FAM135A (Protein FAM135A), Homo sapiens

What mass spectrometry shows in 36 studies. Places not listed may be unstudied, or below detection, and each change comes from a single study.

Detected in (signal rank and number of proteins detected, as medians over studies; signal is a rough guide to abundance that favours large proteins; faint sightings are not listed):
* pancreatic cancer cells [no. 2200 of 6300 (1 study)]
* skin [no. 1900 of 3400 (1 study)]
* Calu-3 cells (Homo sapiens with Severe acute respiratory syndrome coronavirus 2) [no. 2900 of 7400 (1 study)]
* sperm [no. 3500 of 6800 (2 studies, 2000 to 5000)]
* VL-17A cells [no. 3800 of 6100 (1 study)]
* OVCAR-8 cells [no. 3900 of 6600 (1 study)]
* embryoid bodies [no. 5100 of 9500 (1 study)]
* organotypic epidermis [no. 4300 of 6700 (1 study)]
* MDA-MB-468 cells [no. 5600 of 11000 (1 study)]
* induced pluripotent stem cells [no. 5300 of 9600 (2 studies, 5100 to 5500)]
* HepG2 cells [no. 5300 of 8200 (1 study)]
* D283 Med cells [no. 6300 of 9600 (1 study)]
* T-REx-293 cells [no. 6100 of 8900 (1 study)]
* HEK293 cells [no. 7600 of 11000 (1 study)]

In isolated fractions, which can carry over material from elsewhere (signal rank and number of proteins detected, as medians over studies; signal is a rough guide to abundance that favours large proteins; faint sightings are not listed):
* T47D cells, mitochondria [no. 450 of 2100 (1 study)]
* MCF-12F cells, mitochondria [no. 480 of 2100 (1 study)]

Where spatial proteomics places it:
* cytosol [NCI-H2009 cells, HEK293 cells]

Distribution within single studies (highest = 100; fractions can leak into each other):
* SEM cells 100, 380 cells 84, Kasumi-10 cells 63, REH cells 63, down to MOLT-17 cells 19

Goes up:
* human A549 lung epithelial cells carrying an ISG15-promoter Renilla reporter (AIR cells) | IFN-beta deltaS13 10x vs mock | 1.9-fold (n=3)
* adrenal gland tissue from children | adrenocortical tumour vs normal adrenal tissue | 1.5-fold (n=32)
* human DLD-1 colorectal cancer cells | WEHI-092 (10 µM, 6 h) vs DMSO | quantified only in WEHI-092 6 h (n=5)
* human DLD-1 colorectal adenocarcinoma cells | WEHI-092 (6 h) vs DMSO | quantified only in WEHI-092 6 h (n=5)

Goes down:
* human Calu-3 cells | SARS-CoV-2 infection (24 h) vs mock | 1.4-fold (n=3)
* human HEK cells with inducible His-tagged AFG3L2 | doxycycline-induced AFG3L2 E408Q vs uninduced (DMSO) | 1.5-fold (n=5)
* human HEK cells with inducible His-tagged SPG7 | doxycycline-induced SPG7 E409Q vs uninduced (DMSO) | 1.6-fold (n=5)
* human HEK293T cells | MLN4924 vs DMSO in complete medium | 1.9-fold (n=4)
* human HEK293T cells | MG132 vs DMSO in cysteine-free medium | 1.9-fold (n=4)
* human HEK293T cells | MLN4924 vs DMSO in cysteine-free medium | 2-fold (n=4)
* H9 human embryonic stem cells differentiating into induced neurons by NGN2 induction | day 4 vs day 0 of neuronal differentiation | 1.4-fold (n=2)
* H9 human embryonic stem cells differentiating into induced neurons by NGN2 induction | day 6 vs day 0 of neuronal differentiation | 1.4-fold (n=2)
* H9 human embryonic stem cells differentiating into induced neurons by NGN2 induction | day 8 vs day 0 of neuronal differentiation | 1.6-fold (n=2)
* H9 human embryonic stem cells differentiating into induced neurons by NGN2 induction | day 10 vs day 0 of neuronal differentiation | 1.6-fold (n=2)
* H9 human embryonic stem cells differentiating into induced neurons by NGN2 induction | day 12 vs day 0 of neuronal differentiation | 1.5-fold (n=2)

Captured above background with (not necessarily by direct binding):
* engineered vascular tissues (fibrin-based 3D hydrogels) from primary human aortic smooth muscle cells, deglycosylated | guanidine-extracted ECM-enriched fraction vs tissue lysis buffer soluble fraction | 5-fold (n=7)
* BirA*-FLAG bait BioID streptavidin pull-downs from human Flp-In T-REx 293 cells | Kir2.1 Δ314-315 mutant BioID vs transmembrane control BioID | quantified only in Kir2.1 mutant (n=3)
* streptavidin pull-downs from human Flp-In T-REx HEK293 cells expressing BirA* fusion proteins, treated with tetracycline and biotin | EPHB6-BirA*-FLAG pull-down vs YFP-BirA*-FLAG control | 6.8-fold (n=3)
* streptavidin pull-downs of APEX2-biotinylated proteins from human HEK293 Flp-In cells | DOR-APEX2 pull-down vs cytoplasmic GFP-APEX2 pull-down, both with non-targeting siRNA | 2.9-fold (n=3)
* anti-GFP pull-downs from human HEK293T cells transiently expressing GFP-fusion proteins | GFP-TRIB3 pull-down vs GFP alone | quantified only in TRIB3 WT (n=3)
* anti-GFP pull-downs from human HEK293T cells transiently expressing GFP-fusion proteins | GFP-TRIB3 N-terminal deletion pull-down vs GFP alone | quantified only in TRIB3 dN (n=3)
* anti-GFP pull-downs from human HEK293T cells transiently expressing GFP-fusion proteins | GFP-TRIB3 C-terminal deletion pull-down vs GFP alone | quantified only in TRIB3 dC (n=3)
* streptavidin pull-downs from human HEK293T cells | miniTurbo-CSNK1G1 (30 min biotin) vs miniTurbo-V5 alone (60 min biotin) | quantified only in CK1γ1 bait (n=3)
* streptavidin pull-downs from human HEK293T (Flp-In T-REx 293) cells with tetracycline-induced expression of the biotin ligase BirA*, grown with biotin | PSMA4-BirA* pull-down vs BirA* alone | 3.1-fold (n=4)
* streptavidin pull-downs from human HEK293T (Flp-In T-REx 293) cells with tetracycline-induced expression of the biotin ligase BirA*, grown with biotin | PSMC2-BirA* pull-down vs BirA* alone | 4.2-fold (n=4)
* anti-FLAG pull-downs from human HEK293T cells | FLAG-USP19 pull-down vs FLAG-MXRA8 pull-down | 2.7-fold (n=4)
* streptavidin pull-downs from human HEK293 T-REx cells expressing BirA*-FLAG fusions, induced with tetracycline and treated with biotin | EPHA2-BirA*-FLAG BioID vs YFP-BirA*-FLAG control | 8.7-fold (n=3)

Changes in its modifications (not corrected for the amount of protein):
* S569 phosphorylation (Q9P2D6): human D425 medulloblastoma cells | bFGF (50 ng/ml, 5 min) vs PBS, both with DMSO pretreatment | 1.4-fold higher (n=3)
* S569 phosphorylation (Q9P2D6): human D425 medulloblastoma cells | bFGF (50 ng/ml, 5 min) vs PBS, both with Prostetin pretreatment | 1.3-fold higher (n=3)
* S707 phosphorylation (Q9P2D6): human cardiac myocytes (HCM) in culture | 10% serum (10 min) vs untreated | 16-fold lower (n=4)
* T649 phosphorylation (Q9P2D6): human DLD-1 cells | 10% serum (10 min) vs untreated | 3.3-fold lower (n=4)